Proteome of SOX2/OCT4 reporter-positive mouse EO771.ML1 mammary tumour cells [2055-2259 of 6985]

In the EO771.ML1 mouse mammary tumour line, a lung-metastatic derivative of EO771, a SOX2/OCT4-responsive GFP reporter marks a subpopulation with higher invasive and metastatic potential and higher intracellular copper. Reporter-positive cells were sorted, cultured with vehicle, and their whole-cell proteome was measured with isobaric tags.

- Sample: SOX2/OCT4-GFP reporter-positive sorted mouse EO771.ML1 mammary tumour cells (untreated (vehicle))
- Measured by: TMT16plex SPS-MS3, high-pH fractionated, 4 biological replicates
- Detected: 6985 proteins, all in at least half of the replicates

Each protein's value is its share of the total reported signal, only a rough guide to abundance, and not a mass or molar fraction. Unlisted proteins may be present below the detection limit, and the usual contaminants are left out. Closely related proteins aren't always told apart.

{"Rank": 2055, "Gene": "Atg7", "Protein": "Ubiquitin-like modifier-activating enzyme ATG7", "Abundance (%)": 0.014}
{"Rank": 2056, "Gene": "Spag7", "Protein": "Sperm-associated antigen 7", "Abundance (%)": 0.014}
{"Rank": 2057, "Gene": "Parn", "Protein": "Poly(A)-specific ribonuclease PARN", "Abundance (%)": 0.014}
{"Rank": 2058, "Gene": "Kif2a", "Protein": "Kinesin-like protein KIF2A", "Abundance (%)": 0.014}
{"Rank": 2059, "Gene": "Pspc1", "Protein": "Paraspeckle component 1", "Abundance (%)": 0.014}
{"Rank": 2060, "Gene": "Kif22", "Protein": "Kinesin-like protein KIF22", "Abundance (%)": 0.014}
{"Rank": 2061, "Gene": "Nelfe", "Protein": "Negative elongation factor E", "Abundance (%)": 0.014}
{"Rank": 2062, "Gene": "Carm1", "Protein": "Histone-arginine methyltransferase CARM1", "Abundance (%)": 0.014}
{"Rank": 2063, "Gene": "Agps", "Protein": "Alkylglycerone-phosphate synthase", "Abundance (%)": 0.014}
{"Rank": 2064, "Gene": "Ndc80", "Protein": "Kinetochore protein NDC80 homolog", "Abundance (%)": 0.014}
{"Rank": 2065, "Gene": "Hsd17b12", "Protein": "Very-long-chain 3-oxoacyl-CoA reductase", "Abundance (%)": 0.014}
{"Rank": 2066, "Gene": "Sec22b", "Protein": "Vesicle-trafficking protein SEC22b", "Abundance (%)": 0.014}
{"Rank": 2067, "Gene": "Znf148", "Protein": "Zinc finger protein 148", "Abundance (%)": 0.014}
{"Rank": 2068, "Gene": "Rheb", "Protein": "GTP-binding protein Rheb", "Abundance (%)": 0.014}
{"Rank": 2069, "Gene": "Yy1", "Protein": "Transcriptional repressor protein YY1", "Abundance (%)": 0.014}
{"Rank": 2070, "Gene": "Cnot2", "Protein": "NOT2_3_5 domain-containing protein", "Abundance (%)": 0.014}
{"Rank": 2071, "Gene": "Calcoco1", "Protein": "Calcium-binding and coiled-coil domain-containing protein 1", "Abundance (%)": 0.014}
{"Rank": 2072, "Gene": "Usp48", "Protein": "Ubiquitin carboxyl-terminal hydrolase 48", "Abundance (%)": 0.014}
{"Rank": 2073, "Gene": "Kif3a", "Protein": "Kinesin-like protein KIF3A", "Abundance (%)": 0.014}
{"Rank": 2074, "Gene": "Ctc1", "Protein": "CST complex subunit CTC1", "Abundance (%)": 0.014}
{"Rank": 2075, "Gene": "Vps41", "Protein": "Vacuolar protein sorting-associated protein 41 homolog", "Abundance (%)": 0.014}
{"Rank": 2076, "Gene": "Heatr6", "Protein": "HEAT repeat-containing protein 6", "Abundance (%)": 0.014}
{"Rank": 2077, "Gene": "Ube2j1", "Protein": "Ubiquitin-conjugating enzyme E2 J1", "Abundance (%)": 0.014}
{"Rank": 2078, "Gene": "Pik3r2", "Protein": "Phosphatidylinositol 3-kinase regulatory subunit beta", "Abundance (%)": 0.014}
{"Rank": 2079, "Gene": "Psmb5", "Protein": "Proteasome subunit beta type-5", "Abundance (%)": 0.014}
{"Rank": 2080, "Gene": "Rsbn1l", "Protein": "MCG120108, isoform CRA_a", "Abundance (%)": 0.014}
{"Rank": 2081, "Gene": "Clybl", "Protein": "Citramalyl-CoA lyase, mitochondrial", "Abundance (%)": 0.014}
{"Rank": 2082, "Gene": "Azi1", "Protein": "5-azacytidine induced gene 1", "Abundance (%)": 0.014}
{"Rank": 2083, "Gene": "Tut4", "Protein": "Terminal uridylyltransferase 4", "Abundance (%)": 0.014}
{"Rank": 2084, "Gene": "Rrm2", "Protein": "Uncharacterized protein", "Abundance (%)": 0.014}
{"Rank": 2085, "Gene": "Dhfr", "Protein": "Dihydrofolate reductase", "Abundance (%)": 0.014}
{"Rank": 2086, "Gene": "Tut7", "Protein": "Terminal uridylyltransferase 7", "Abundance (%)": 0.014}
{"Rank": 2087, "Gene": "Sf3a2", "Protein": "Sf3a2 protein", "Abundance (%)": 0.014}
{"Rank": 2088, "Gene": "Cog2", "Protein": "Uncharacterized protein", "Abundance (%)": 0.014}
{"Rank": 2089, "Gene": "Thumpd3", "Protein": "tRNA (guanine(6)-N(2))-methyltransferase THUMP3", "Abundance (%)": 0.014}
{"Rank": 2090, "Gene": "Atad2", "Protein": "ATPase family AAA domain-containing protein 2", "Abundance (%)": 0.014}
{"Rank": 2091, "Gene": "Arl3", "Protein": "Uncharacterized protein", "Abundance (%)": 0.014}
{"Rank": 2092, "Gene": "Arpin", "Protein": "Arpin", "Abundance (%)": 0.014}
{"Rank": 2093, "Gene": "Tor1aip2", "Protein": "Torsin-1A-interacting protein 2", "Abundance (%)": 0.014}
{"Rank": 2094, "Gene": "Pcyox1", "Protein": "Prenylcysteine oxidase 1", "Abundance (%)": 0.014}
{"Rank": 2095, "Gene": "Bcat2", "Protein": "Branched-chain-amino-acid aminotransferase", "Abundance (%)": 0.014}
{"Rank": 2096, "Gene": "Orc4", "Protein": "Origin recognition complex subunit 4", "Abundance (%)": 0.014}
{"Rank": 2097, "Gene": "Fip1l1", "Protein": "Pre-mRNA 3'-end-processing factor FIP1", "Abundance (%)": 0.014}
{"Rank": 2098, "Gene": "Rbms1", "Protein": "RNA-binding motif, single-stranded-interacting protein 1", "Abundance (%)": 0.014}
{"Rank": 2099, "Gene": "Ccdc47", "Protein": "PAT complex subunit CCDC47", "Abundance (%)": 0.014}
{"Rank": 2100, "Gene": "Arhgdib", "Protein": "Rho GDP-dissociation inhibitor 2", "Abundance (%)": 0.014}
{"Rank": 2101, "Gene": "Hibch", "Protein": "3-hydroxyisobutyryl-CoA hydrolase, mitochondrial", "Abundance (%)": 0.014}
{"Rank": 2102, "Gene": "Nsrp1", "Protein": "Nuclear speckle splicing regulatory protein 1", "Abundance (%)": 0.014}
{"Rank": 2103, "Gene": "Lamp2", "Protein": "Uncharacterized protein", "Abundance (%)": 0.014}
{"Rank": 2104, "Gene": "Srsf6", "Protein": "Serine/arginine-rich splicing factor 6", "Abundance (%)": 0.014}
{"Rank": 2105, "Gene": "Tmem176b", "Protein": "Transmembrane protein 176B", "Abundance (%)": 0.014}
{"Rank": 2106, "Gene": "Edc3", "Protein": "Enhancer of mRNA-decapping protein 3", "Abundance (%)": 0.014}
{"Rank": 2107, "Gene": "Ctps2", "Protein": "CTP synthase 2", "Abundance (%)": 0.014}
{"Rank": 2108, "Gene": "Vps4b", "Protein": "Vacuolar protein sorting 4b (Yeast)", "Abundance (%)": 0.014}
{"Rank": 2109, "Gene": "Dbnl", "Protein": "Drebrin-like protein", "Abundance (%)": 0.014}
{"Rank": 2110, "Gene": "Polr3b", "Protein": "DNA-directed RNA polymerase III subunit RPC2", "Abundance (%)": 0.014}
{"Rank": 2111, "Gene": "Notch2", "Protein": "Neurogenic locus notch homolog protein 2", "Abundance (%)": 0.014}
{"Rank": 2112, "Gene": "Vps29", "Protein": "Vacuolar protein sorting-associated protein 29", "Abundance (%)": 0.014}
{"Rank": 2113, "Gene": "Sde2", "Protein": "Splicing regulator SDE2", "Abundance (%)": 0.014}
{"Rank": 2114, "Gene": "Rcn1", "Protein": "Reticulocalbin-1", "Abundance (%)": 0.014}
{"Rank": 2115, "Gene": "Rpl15", "Protein": "Ribosomal protein L15", "Abundance (%)": 0.014}
{"Rank": 2116, "Gene": "Ndufv1", "Protein": "NADH dehydrogenase [ubiquinone] flavoprotein 1, mitochondrial", "Abundance (%)": 0.014}
{"Rank": 2117, "Gene": "Fmr1", "Protein": "Fragile X mental retardation syndrome 1 homolog", "Abundance (%)": 0.014}
{"Rank": 2118, "Gene": "Rpl21", "Protein": "Large ribosomal subunit protein eL21", "Abundance (%)": 0.014}
{"Rank": 2119, "Gene": "Rbm33", "Protein": "RNA-binding protein 33", "Abundance (%)": 0.014}
{"Rank": 2120, "Gene": "Dnaaf5", "Protein": "Dynein axonemal assembly factor 5", "Abundance (%)": 0.014}
{"Rank": 2121, "Gene": "Pold3", "Protein": "DNA polymerase delta subunit 3", "Abundance (%)": 0.014}
{"Rank": 2122, "Gene": "Kdm2a", "Protein": "Lysine-specific demethylase 2A", "Abundance (%)": 0.014}
{"Rank": 2123, "Gene": "Rbm6", "Protein": "MKIAA4015 protein", "Abundance (%)": 0.014}
{"Rank": 2124, "Gene": "Golim4", "Protein": "Golgi integral membrane protein 4", "Abundance (%)": 0.014}
{"Rank": 2125, "Gene": "Arhgap21", "Protein": "Rho GTPase-activating protein 21", "Abundance (%)": 0.014}
{"Rank": 2126, "Gene": "Zmym4", "Protein": "Zinc finger MYM-type protein 4", "Abundance (%)": 0.014}
{"Rank": 2127, "Gene": "Rprd2", "Protein": "Regulation of nuclear pre-mRNA domain-containing protein 2", "Abundance (%)": 0.014}
{"Rank": 2128, "Gene": "Senp1", "Protein": "Sentrin-specific protease 1", "Abundance (%)": 0.014}
{"Rank": 2129, "Gene": "Chuk", "Protein": "Protein kinase domain-containing protein", "Abundance (%)": 0.014}
{"Rank": 2130, "Gene": "Scyl2", "Protein": "SCY1-like protein 2", "Abundance (%)": 0.014}
{"Rank": 2131, "Gene": "Qki", "Protein": "KH domain-containing RNA-binding protein QKI", "Abundance (%)": 0.014}
{"Rank": 2132, "Gene": "Trove2", "Protein": "TROVE domain family, member 2", "Abundance (%)": 0.014}
{"Rank": 2133, "Gene": "Mavs", "Protein": "Mitochondrial antiviral-signaling protein", "Abundance (%)": 0.014}
{"Rank": 2134, "Gene": "Emilin2", "Protein": "Elastin microfibril interfacer 2", "Abundance (%)": 0.014}
{"Rank": 2135, "Gene": "Tyw1", "Protein": "S-adenosyl-L-methionine-dependent tRNA 4-demethylwyosine synthase TYW1", "Abundance (%)": 0.014}
{"Rank": 2136, "Gene": "Exoc2", "Protein": "Exocyst complex component 2", "Abundance (%)": 0.014}
{"Rank": 2137, "Gene": "Arhgef12", "Protein": "Rho guanine nucleotide exchange factor 12", "Abundance (%)": 0.014}
{"Rank": 2138, "Gene": "Wasl", "Protein": "Actin nucleation-promoting factor WASL", "Abundance (%)": 0.014}
{"Rank": 2139, "Gene": "Stat6", "Protein": "Signal transducer and transcription activator 6", "Abundance (%)": 0.014}
{"Rank": 2140, "Gene": "Tsc2", "Protein": "Tuberin", "Abundance (%)": 0.014}
{"Rank": 2141, "Gene": "Aaas", "Protein": "WD_REPEATS_REGION domain-containing protein", "Abundance (%)": 0.014}
{"Rank": 2142, "Gene": "Nop9", "Protein": "Nucleolar protein 9", "Abundance (%)": 0.014}
{"Rank": 2143, "Gene": "Arl6", "Protein": "ADP-ribosylation factor-like 6", "Abundance (%)": 0.014}
{"Rank": 2144, "Gene": "Dcun1d1", "Protein": "DCN1-like protein", "Abundance (%)": 0.014}
{"Rank": 2145, "Gene": "Mcmbp", "Protein": "Mini-chromosome maintenance complex-binding protein", "Abundance (%)": 0.014}
{"Rank": 2146, "Gene": "Prpf3", "Protein": "U4/U6 small nuclear ribonucleoprotein Prp3", "Abundance (%)": 0.014}
{"Rank": 2147, "Gene": "Gm7324", "Protein": "Predicted gene 7324", "Abundance (%)": 0.014}
{"Rank": 2148, "Gene": "Cfdp1", "Protein": "Craniofacial development protein 1", "Abundance (%)": 0.014}
{"Rank": 2149, "Gene": "Rab11fip5", "Protein": "MKIAA0857 protein", "Abundance (%)": 0.014}
{"Rank": 2150, "Gene": "Ergic1", "Protein": "MKIAA1181 protein", "Abundance (%)": 0.014}
{"Rank": 2151, "Gene": "Rpl29", "Protein": "Large ribosomal subunit protein eL29", "Abundance (%)": 0.014}
{"Rank": 2152, "Gene": "Prph", "Protein": "Peripherin", "Abundance (%)": 0.014}
{"Rank": 2153, "Gene": "Camsap1", "Protein": "Calmodulin-regulated spectrin-associated protein 1", "Abundance (%)": 0.014}
{"Rank": 2154, "Gene": "Abcb7", "Protein": "Iron-sulfur clusters transporter ABCB7, mitochondrial", "Abundance (%)": 0.014}
{"Rank": 2155, "Gene": "Dnajc10", "Protein": "DnaJ homolog subfamily C member 10", "Abundance (%)": 0.014}
{"Rank": 2156, "Gene": "Zcchc8", "Protein": "Zinc finger CCHC domain-containing protein 8", "Abundance (%)": 0.014}
{"Rank": 2157, "Gene": "Cog1", "Protein": "Uncharacterized protein", "Abundance (%)": 0.014}
{"Rank": 2158, "Gene": "Cc2d1b", "Protein": "Coiled-coil and C2 domain-containing protein 1B", "Abundance (%)": 0.013}
{"Rank": 2159, "Gene": "Frg1", "Protein": "FSHD Region Gene 1 protein", "Abundance (%)": 0.013}
{"Rank": 2160, "Gene": "Pgrmc2", "Protein": "Membrane-associated progesterone receptor component 2", "Abundance (%)": 0.013}
{"Rank": 2161, "Gene": "Med12", "Protein": "Mediator of RNA polymerase II transcription subunit 12", "Abundance (%)": 0.013}
{"Rank": 2162, "Gene": "Cyc1", "Protein": "Cytochrome c1, heme protein, mitochondrial", "Abundance (%)": 0.013}
{"Rank": 2163, "Gene": "Plekha5", "Protein": "Pleckstrin homology domain-containing, family A member 5", "Abundance (%)": 0.013}
{"Rank": 2164, "Gene": "Vps11", "Protein": "Vacuolar protein sorting-associated protein 11 homolog", "Abundance (%)": 0.013}
{"Rank": 2165, "Gene": "Wdr81", "Protein": "WD repeat-containing protein 81", "Abundance (%)": 0.013}
{"Rank": 2166, "Gene": "Inpp1", "Protein": "Inositol polyphosphate 1-phosphatase", "Abundance (%)": 0.013}
{"Rank": 2167, "Gene": "Rbbp5", "Protein": "Retinoblastoma-binding protein 5", "Abundance (%)": 0.013}
{"Rank": 2168, "Gene": "Zhx3", "Protein": "Zinc fingers and homeoboxes 3", "Abundance (%)": 0.013}
{"Rank": 2169, "Gene": "Glyr1", "Protein": "Putative oxidoreductase GLYR1", "Abundance (%)": 0.013}
{"Rank": 2170, "Gene": "Ddx49", "Protein": "Probable ATP-dependent RNA helicase DDX49", "Abundance (%)": 0.013}
{"Rank": 2171, "Gene": "Ptpn11", "Protein": "Tyrosine-protein phosphatase non-receptor type 11", "Abundance (%)": 0.013}
{"Rank": 2172, "Gene": "Cryz", "Protein": "Quinone oxidoreductase", "Abundance (%)": 0.013}
{"Rank": 2173, "Gene": "Smap", "Protein": "Small acidic protein", "Abundance (%)": 0.013}
{"Rank": 2174, "Gene": "Magi3", "Protein": "Membrane associated guanylate kinase, WW and PDZ domain containing 3, isoform CRA_a", "Abundance (%)": 0.013}
{"Rank": 2175, "Gene": "Hspa13", "Protein": "Heat shock 70 kDa protein 13", "Abundance (%)": 0.013}
{"Rank": 2176, "Gene": "Aftph", "Protein": "Aftiphilin", "Abundance (%)": 0.013}
{"Rank": 2177, "Gene": "Fsaf1", "Protein": "40S small subunit processome assembly factor 1", "Abundance (%)": 0.013}
{"Rank": 2178, "Gene": "Wdr70", "Protein": "WD repeat-containing protein 70", "Abundance (%)": 0.013}
{"Rank": 2179, "Gene": "Tmed10", "Protein": "Transmembrane emp24 domain-containing protein 10", "Abundance (%)": 0.013}
{"Rank": 2180, "Gene": "Dnajc5", "Protein": "DnaJ (Hsp40) homolog, subfamily C, member 5, isoform CRA_b", "Abundance (%)": 0.013}
{"Rank": 2181, "Gene": "Parvb", "Protein": "Beta-parvin", "Abundance (%)": 0.013}
{"Rank": 2182, "Gene": "Mcat", "Protein": "Malonyl-CoA-acyl carrier protein transacylase, mitochondrial", "Abundance (%)": 0.013}
{"Rank": 2183, "Gene": "Tmem59", "Protein": "Transmembrane protein 59", "Abundance (%)": 0.013}
{"Rank": 2184, "Gene": "Ftl1", "Protein": "Ferritin light chain 1", "Abundance (%)": 0.013}
{"Rank": 2185, "Gene": "Myo6", "Protein": "Unconventional myosin-VI", "Abundance (%)": 0.013}
{"Rank": 2186, "Gene": "Pawr", "Protein": "PRKC apoptosis WT1 regulator protein", "Abundance (%)": 0.013}
{"Rank": 2187, "Gene": "Cnot3", "Protein": "CCR4-NOT transcription complex subunit 3", "Abundance (%)": 0.013}
{"Rank": 2188, "Gene": "Ubxn4", "Protein": "UBX domain containing 2, isoform CRA_a", "Abundance (%)": 0.013}
{"Rank": 2189, "Gene": "Agpat4", "Protein": "1-acyl-sn-glycerol-3-phosphate acyltransferase delta", "Abundance (%)": 0.013}
{"Rank": 2190, "Gene": "Sfswap", "Protein": "Splicing factor, suppressor of white-apricot homolog", "Abundance (%)": 0.013}
{"Rank": 2191, "Gene": "Map3k4", "Protein": "MEK4b", "Abundance (%)": 0.013}
{"Rank": 2192, "Gene": "Kpna4", "Protein": "IBB domain-containing protein", "Abundance (%)": 0.013}
{"Rank": 2193, "Gene": "Chd2", "Protein": "Chromodomain-helicase-DNA-binding protein 2", "Abundance (%)": 0.013}
{"Rank": 2194, "Gene": "Esyt1", "Protein": "Extended synaptotagmin-1", "Abundance (%)": 0.013}
{"Rank": 2195, "Gene": "Naa16", "Protein": "N-alpha-acetyltransferase 16, NatA auxiliary subunit", "Abundance (%)": 0.013}
{"Rank": 2196, "Gene": "Rpl36a-ps1", "Protein": "", "Abundance (%)": 0.013}
{"Rank": 2197, "Gene": "Nfs1", "Protein": "Nitrogen fixation gene 1 (S. cerevisiae)", "Abundance (%)": 0.013}
{"Rank": 2198, "Gene": "Sdf4", "Protein": "45 kDa calcium-binding protein", "Abundance (%)": 0.013}
{"Rank": 2199, "Gene": "Znf330", "Protein": "Zinc finger protein 330", "Abundance (%)": 0.013}
{"Rank": 2200, "Gene": "Plcg1", "Protein": "1-phosphatidylinositol 4,5-bisphosphate phosphodiesterase gamma", "Abundance (%)": 0.013}
{"Rank": 2201, "Gene": "Ap3s1", "Protein": "Adaptor-related protein complex 3, sigma 1 subunit", "Abundance (%)": 0.013}
{"Rank": 2202, "Gene": "Setd2", "Protein": "Histone-lysine N-methyltransferase SETD2", "Abundance (%)": 0.013}
{"Rank": 2203, "Gene": "Gstm1", "Protein": "Glutathione S-transferase Mu 1", "Abundance (%)": 0.013}
{"Rank": 2204, "Gene": "Max", "Protein": "Protein max", "Abundance (%)": 0.013}
{"Rank": 2205, "Gene": "Dtx3l", "Protein": "E3 ubiquitin-protein ligase DTX3L", "Abundance (%)": 0.013}
{"Rank": 2206, "Gene": "Plk1", "Protein": "Serine/threonine-protein kinase PLK", "Abundance (%)": 0.013}
{"Rank": 2207, "Gene": "Ndufa9", "Protein": "NADH dehydrogenase [ubiquinone] 1 alpha subcomplex subunit 9, mitochondrial", "Abundance (%)": 0.013}
{"Rank": 2208, "Gene": "Gnl2", "Protein": "Nucleolar GTP-binding protein 2", "Abundance (%)": 0.013}
{"Rank": 2209, "Gene": "Mcu", "Protein": "Calcium uniporter protein, mitochondrial", "Abundance (%)": 0.013}
{"Rank": 2210, "Gene": "Ercc3", "Protein": "General transcription and DNA repair factor IIH helicase/translocase subunit XPB", "Abundance (%)": 0.013}
{"Rank": 2211, "Gene": "Phf6", "Protein": "PHD finger protein 6", "Abundance (%)": 0.013}
{"Rank": 2212, "Gene": "Prdx4", "Protein": "Peroxiredoxin-4", "Abundance (%)": 0.013}
{"Rank": 2213, "Gene": "Rps27", "Protein": "Small ribosomal subunit protein eS27", "Abundance (%)": 0.013}
{"Rank": 2214, "Gene": "Mtss1", "Protein": "MKIAA0429 protein", "Abundance (%)": 0.013}
{"Rank": 2215, "Gene": "Tbk1", "Protein": "TANK-binding kinase 1", "Abundance (%)": 0.013}
{"Rank": 2216, "Gene": "Abcc4", "Protein": "ATP-binding cassette, sub-family C (CFTR/MRP), member 4", "Abundance (%)": 0.013}
{"Rank": 2217, "Gene": "Arrb2", "Protein": "Arrestin, beta 2", "Abundance (%)": 0.013}
{"Rank": 2218, "Gene": "Dctn3", "Protein": "Dynactin subunit 3", "Abundance (%)": 0.013}
{"Rank": 2219, "Gene": "Sec23a", "Protein": "Protein transport protein SEC23", "Abundance (%)": 0.013}
{"Rank": 2220, "Gene": "Cog4", "Protein": "Conserved oligomeric Golgi complex subunit 4", "Abundance (%)": 0.013}
{"Rank": 2221, "Gene": "Kifc5b", "Protein": "Kinesin-like protein", "Abundance (%)": 0.013}
{"Rank": 2222, "Gene": "Herc1", "Protein": "HECT and RLD domain-containing E3 ubiquitin protein ligase family member 1", "Abundance (%)": 0.013}
{"Rank": 2223, "Gene": "Tubgcp2", "Protein": "Gamma-tubulin complex component", "Abundance (%)": 0.013}
{"Rank": 2224, "Gene": "Gpx1", "Protein": "Glutathione peroxidase 1", "Abundance (%)": 0.013}
{"Rank": 2225, "Gene": "Nelfa", "Protein": "HDAg domain-containing protein", "Abundance (%)": 0.013}
{"Rank": 2226, "Gene": "Nip7", "Protein": "60S ribosome subunit biogenesis protein NIP7 homolog", "Abundance (%)": 0.013}
{"Rank": 2227, "Gene": "Sh3bgrl", "Protein": "Adapter Sh3bgrl", "Abundance (%)": 0.013}
{"Rank": 2228, "Gene": "Arpc5", "Protein": "Actin-related protein 2/3 complex subunit 5", "Abundance (%)": 0.013}
{"Rank": 2229, "Gene": "Nedd1", "Protein": "Protein NEDD1", "Abundance (%)": 0.013}
{"Rank": 2230, "Gene": "C4b", "Protein": "Complement component 4B (Childo blood group)", "Abundance (%)": 0.013}
{"Rank": 2231, "Gene": "Ddhd2", "Protein": "Triacylglycerol hydrolase DDHD2", "Abundance (%)": 0.013}
{"Rank": 2232, "Gene": "Cmpk2", "Protein": "UMP-CMP kinase 2, mitochondrial", "Abundance (%)": 0.013}
{"Rank": 2233, "Gene": "C130039O16Rik", "Protein": "ELM2 and Myb/SANT-like domain-containing 1", "Abundance (%)": 0.013}
{"Rank": 2234, "Gene": "Trim56", "Protein": "E3 ubiquitin-protein ligase TRIM56", "Abundance (%)": 0.013}
{"Rank": 2235, "Gene": "Cwc22", "Protein": "Pre-mRNA-splicing factor CWC22 homolog", "Abundance (%)": 0.013}
{"Rank": 2236, "Gene": "Ndc1", "Protein": "Nucleoporin NDC1", "Abundance (%)": 0.013}
{"Rank": 2237, "Gene": "Cpsf7", "Protein": "Cleavage and polyadenylation specificity factor subunit 7", "Abundance (%)": 0.013}
{"Rank": 2238, "Gene": "Wiz", "Protein": "Protein Wiz", "Abundance (%)": 0.013}
{"Rank": 2239, "Gene": "Cog7", "Protein": "Conserved oligomeric Golgi complex subunit 7", "Abundance (%)": 0.013}
{"Rank": 2240, "Gene": "Pafah1b3", "Protein": "Platelet-activating factor acetylhydrolase IB subunit alpha1", "Abundance (%)": 0.013}
{"Rank": 2241, "Gene": "Cdca2", "Protein": "Cell division cycle-associated protein 2", "Abundance (%)": 0.013}
{"Rank": 2242, "Gene": "Sf3b6", "Protein": "Splicing factor 3B subunit 6", "Abundance (%)": 0.013}
{"Rank": 2243, "Gene": "Rfc5", "Protein": "AAA domain-containing protein", "Abundance (%)": 0.013}
{"Rank": 2244, "Gene": "Dctn4", "Protein": "Uncharacterized protein", "Abundance (%)": 0.013}
{"Rank": 2245, "Gene": "1810009A15Rik", "Protein": "Uncharacterized protein C11orf98 homolog", "Abundance (%)": 0.013}
{"Rank": 2246, "Gene": "Spr", "Protein": "Sepiapterin reductase", "Abundance (%)": 0.013}
{"Rank": 2247, "Gene": "Lpp", "Protein": "Lipoma-preferred partner homolog", "Abundance (%)": 0.013}
{"Rank": 2248, "Gene": "Oas1a", "Protein": "2'-5'-oligoadenylate synthase 1A", "Abundance (%)": 0.013}
{"Rank": 2249, "Gene": "Trappc12", "Protein": "Trafficking protein particle complex subunit 12", "Abundance (%)": 0.013}
{"Rank": 2250, "Gene": "Psmb7", "Protein": "Proteasome subunit beta", "Abundance (%)": 0.013}
{"Rank": 2251, "Gene": "Itgav", "Protein": "Integrin alpha-V", "Abundance (%)": 0.013}
{"Rank": 2252, "Gene": "Mrps35", "Protein": "Small ribosomal subunit protein mS35", "Abundance (%)": 0.013}
{"Rank": 2253, "Gene": "Tut1", "Protein": "Speckle targeted PIP5K1A-regulated poly(A) polymerase", "Abundance (%)": 0.013}
{"Rank": 2254, "Gene": "Hm13", "Protein": "Signal peptide peptidase", "Abundance (%)": 0.013}
{"Rank": 2255, "Gene": "Akap13", "Protein": "A-kinase anchor protein 13", "Abundance (%)": 0.013}
{"Rank": 2256, "Gene": "Far1", "Protein": "Fatty acyl-CoA reductase 1", "Abundance (%)": 0.013}
{"Rank": 2257, "Gene": "Usp16", "Protein": "Ubiquitin carboxyl-terminal hydrolase 16", "Abundance (%)": 0.013}
{"Rank": 2258, "Gene": "Chd7", "Protein": "Chromodomain-helicase-DNA-binding protein 7", "Abundance (%)": 0.013}
{"Rank": 2259, "Gene": "Camsap2", "Protein": "Camsap1l1 protein", "Abundance (%)": 0.013}